PFK1 ATP-dependent 6-phosphofructokinase subunit alpha, Saccharomyces cerevisiae [P16861]

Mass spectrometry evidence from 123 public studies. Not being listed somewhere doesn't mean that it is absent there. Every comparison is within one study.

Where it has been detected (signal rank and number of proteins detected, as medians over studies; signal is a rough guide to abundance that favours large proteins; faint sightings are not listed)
- cultured cells [no. 93 of 2600 (99 studies, middle half 58 to 190)]
- meiotic cells [no. 110 of 2600 (1 study)]
- colonies [no. 150 of 2500 (1 study)]
- yeast bread (Triticum aestivum with Saccharomyces cerevisiae) [no. 780 of 1400 (1 study)]

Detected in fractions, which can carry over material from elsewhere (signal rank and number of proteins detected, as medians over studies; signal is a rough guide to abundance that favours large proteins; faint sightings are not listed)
- cultured cells, crude membranes [no. 68 of 3500 (1 study)]
- cultured cells, ribosomes [no. 64 of 1900 (1 study)]
- cultured cells, insoluble fraction [no. 84 of 3000 (2 studies, 64 to 100)]
- cultured cells, size-exclusion fraction 5 (high molecular weight) [no. 47 of 610 (1 study)]
- cultured cells, soluble fraction [no. 96 of 2200 (4 studies, 52 to 130)]
- cultured cells, 78,000 g pellet [no. 110 of 2800 (1 study)]
- cultured cells, 24,000 g pellet [no. 140 of 3400 (1 study)]
- cultured cells, size-exclusion fraction 6 (high molecular weight) [no. 59 of 580 (1 study)]
- cultured cells, monosome fraction F1 [no. 81 of 1000 (1 study)]
- cultured cells, chromatin [no. 180 of 4300 (2 studies)]
- cultured cells, polysome fraction F2 (disomes) [no. 95 of 920 (1 study)]
- cultured cells, 12,000 g pellet [no. 200 of 3600 (1 study)]
- cultured cells, cytosol [no. 200 of 2600 (1 study)]
- cultured cells, nucleus [no. 220 of 3400 (2 studies, 170 to 270)]
- cultured cells, polysome fraction F4 [no. 110 of 810 (1 study)]
- cultured cells, polysome fraction F3 [no. 120 of 840 (1 study)]
- cultured cells, ER membranes, Rtn1 immunoisolation [no. 190 of 2300 (1 study)]
- cultured cells, heavy polysome fraction F5 [no. 110 of 680 (1 study)]
- cultured cells, vacuolar membrane [no. 220 of 2600 (1 study)]
- cultured cells, vacuoles [no. 180 of 1600 (4 studies, 110 to 450)]
- cultured cells, 6,000 g pellet [no. 400 of 4000 (1 study)]
- cultured cells, 1,000 g pellet [no. 410 of 3900 (1 study)]
- cultured cells, 3,000 g pellet [no. 490 of 3900 (1 study)]
- cultured cells, mitochondria [no. 630 of 3000 (3 studies, 260 to 690)]

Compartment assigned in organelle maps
- cytosol [yeast cells]

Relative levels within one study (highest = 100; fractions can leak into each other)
- fractions of cultured cells: whole 100, crude membranes 63, carbonate-washed membranes 32, ER membranes, Rtn1 immunoisolation 32
- fractions of cultured cells: 100 kDa filter retentate 100, 30 kDa filter retentate 17, 50 kDa filter retentate 7
- fractions of cultured cells: 78,000 g pellet 100, 24,000 g pellet 57, cytosol 45, 12,000 g pellet 31, down to 3,000 g pellet 16

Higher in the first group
- 42 °C for 60 min vs 25 °C, Hsf1-depleted Msn2/4-deleted cells [Saccharomyces cerevisiae cells]: 1.7x (n=3)
- 37 °C for 60 min vs 25 °C, Hsf1-depleted Msn2/4-deleted cells [Saccharomyces cerevisiae cells]: 1.7x (n=3)
- Hsf1 depletion with Msn2/Msn4 deletion vs wild type, at 37 °C for 60 min [Saccharomyces cerevisiae cells]: 1.6x (n=3)
- desiccated and rehydrated soluble fraction vs total lysate [clarified lysate of Saccharomyces cerevisiae BY4742 cells from log-phase culture]: 1.7x (n=3)
- 37 °C vs 23 °C in wild type [mitochondria isolated from Saccharomyces cerevisiae YPH499 cells]: 1.7x (n=4)

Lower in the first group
- prior heat shock vs no heat shock, 1 h glucose starvation [haploid Saccharomyces cerevisiae cells grown in SCD medium]: 1.6x (n=4)

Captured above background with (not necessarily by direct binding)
- GFP-Psf2 pull-down vs untagged control, S phase [anti-GFP pull-downs from Saccharomyces cerevisiae cells]: 3.7x (n=3)
- V5-Pdr3 pull-down vs untagged control, both under import stress [anti-V5 pull-downs of V5-Pdr3 from W303 yeast cells vs anti-V5 pull-downs from W303 yeast cells (no V5 tag control)]: 2.2x (n=2)

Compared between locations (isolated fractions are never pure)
- pellet vs supernatant fraction, unstressed [high-speed sedimentation fractions of cross-linked lysate of Saccharomyces cerevisiae cells expressing Myc-tagged Tpk3]: 6.6x lower (n=3)
- Elo3-isolated ER membranes vs whole cell lysate [Saccharomyces cerevisiae cells expressing Elo3 bait grown in SCD complete medium]: 2.4x lower (n=3)
- Rtn1-isolated ER membranes vs whole cell lysate [Saccharomyces cerevisiae cells expressing Rtn1 bait grown in SCD complete medium]: 2x lower (n=3)

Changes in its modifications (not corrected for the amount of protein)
- S166 phosphorylation (P16861): starvation vs exponential growth [Saccharomyces cerevisiae BY4741 cells]: 1.8x higher (n=2)
- S179 phosphorylation (P16861): starvation vs exponential growth [Saccharomyces cerevisiae BY4741 cells]: 1.6x higher (n=2)
- S185 phosphorylation (P16861): starvation vs exponential growth [Saccharomyces cerevisiae BY4741 cells]: 2.3x higher (n=2)
- S188 phosphorylation (P16861): 8 days of starvation vs exponential growth, both untreated [Saccharomyces cerevisiae cells grown in SD medium]: 4x higher (n=3)
- S189 phosphorylation (P16861): 8 days of starvation vs exponential growth, both untreated [Saccharomyces cerevisiae cells grown in SD medium]: 8x higher (n=3)
- S189 phosphorylation (P16861): starvation vs exponential growth [Saccharomyces cerevisiae BY4741 cells]: 3.9x higher (n=2)
- S192 phosphorylation (P16861): 8 days of starvation vs exponential growth, both untreated [Saccharomyces cerevisiae cells grown in SD medium]: 20x higher (n=3)
- S192 phosphorylation (P16861): starvation vs exponential growth [Saccharomyces cerevisiae BY4741 cells]: 4.3x higher (n=2)
- S523 phosphorylation (P16861): nitrogen starvation vs exponential growth, wild type [Saccharomyces cerevisiae wild-type cells grown in synthetic dextrose complete medium]: 2.1x higher (n=6)
- S6 phosphorylation (P16861): rapamycin for 1 h vs untreated, in npr1 deletion cells [Saccharomyces cerevisiae cells grown in synthetic dextrose complete medium]: 1.8x higher (n=3)
- S77 phosphorylation (P16861): nitrogen starvation vs exponential growth, wild type [Saccharomyces cerevisiae wild-type cells grown in synthetic dextrose complete medium]: 1.6x higher (n=6)
- S895 phosphorylation (P16861): rim15 deletion vs wild type, both treated with rapamycin for 1 h [Saccharomyces cerevisiae cells grown in synthetic dextrose complete medium]: 3.4x higher (n=3)